Toxoplasma gondii TGGT1_207820 putative cell-cycle-associated protein kinase MAPK

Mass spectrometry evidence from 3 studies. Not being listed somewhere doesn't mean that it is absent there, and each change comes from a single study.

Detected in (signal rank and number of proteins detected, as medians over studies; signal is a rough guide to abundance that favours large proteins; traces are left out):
- tachyzoites; no. 2700 of 4400 (1 study)

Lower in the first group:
- Toxoplasma gondii GT1 tachyzoites purified from infected human foreskin fibroblast cultures | iron depletion (deferoxamine) vs control | 56-fold (n=3)
- Toxoplasma gondii tachyzoites (RH dKU80 background) complemented with TgPRO, grown in human fibroblasts and isolated | 1% oxygen vs 21% oxygen, in parasites with wild-type TgPRO | 1.7-fold (n=3)
- Toxoplasma gondii tachyzoites (RH dKU80 background) complemented with TgPRO, grown in human fibroblasts and isolated | 1% oxygen vs 21% oxygen, in parasites with RNA-binding-deficient TgPRO mutant | 1.5-fold (n=3)